# Homo sapiens RP1 Oxygen-regulated protein 1

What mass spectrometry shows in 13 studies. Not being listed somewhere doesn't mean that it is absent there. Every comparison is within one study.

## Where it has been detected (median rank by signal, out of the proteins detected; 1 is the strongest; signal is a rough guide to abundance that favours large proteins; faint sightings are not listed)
- air-liquid interface bronchial epithelial cultures (Homo sapiens with Rhinovirus C); #530 of 1900 (1 study)
- bronchoalveolar lavage fluid; #1000 of 4600 (1 study)
- sputum; #870 of 2600 (1 study)
- lung airway cells; #870 of 1500 (1 study)
- nasal epithelium ALI culture; #1500 of 4300 (1 study)
- nasal epithelium ALI culture (Homo sapiens with Severe acute respiratory syndrome coronavirus 2); #1600 of 4300 (1 study)
- mature monocyte-derived dendritic cells (Homo sapiens with human herpesvirus 1); #1500 of 3800 (1 study)
- monocyte-derived mature dendritic cells (Homo sapiens with Human alphaherpesvirus 2); #1600 of 3900 (1 study)
- monocyte-derived mature dendritic cells (Homo sapiens with Human alphaherpesvirus 1); #1600 of 3900 (1 study)
- monocyte-derived mature dendritic cells; #1600 of 3900 (1 study)
- cortical neurons; #1200 of 2200 (1 study)
- mature monocyte-derived dendritic cells (Homo sapiens with human herpesvirus 2); #1700 of 3800 (1 study)
- mature monocyte-derived dendritic cells; #1700 of 3800 (1 study)
- LM3 cells; #3000 of 5300 (1 study)
- intestinal organoid monolayers (Homo sapiens with microbial community); #3800 of 6300 (1 study)
- intestinal organoid monolayers; #3900 of 6300 (1 study)
- SH-SY5Y cells; #4600 of 7500 (2 studies, 2800 to 6500)
- Merkel cell carcinoma xenograft tumor (Homo sapiens with Mus musculus); #7100 of 11000 (1 study)

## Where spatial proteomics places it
- mitochondrion (UniProt gives cytoplasm and cytoskeleton); NCI-H2009 cells

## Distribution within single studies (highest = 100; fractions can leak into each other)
- neural progenitor cells 100, cortical neurons 19

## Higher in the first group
- human SH-SY5Y neuroblastoma cells | retinoic acid in 10% FBS for 6 days vs undifferentiated | 2.4-fold (n=3)
- human SH-SY5Y neuroblastoma cells | retinoic acid then retinoic acid plus TPA in 10% FBS for 6 days vs undifferentiated | 1.9-fold (n=3)
- human SH-SY5Y neuroblastoma cells | retinoic acid then retinoic acid plus TPA in 3% FBS for 6 days vs undifferentiated | 1.9-fold (n=3)

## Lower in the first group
- cortical neurons differentiated from human induced pluripotent stem cells vs neural progenitor cells differentiated from human induced pluripotent stem cells | neurons vs neural progenitor cells | 5.1-fold (n=6)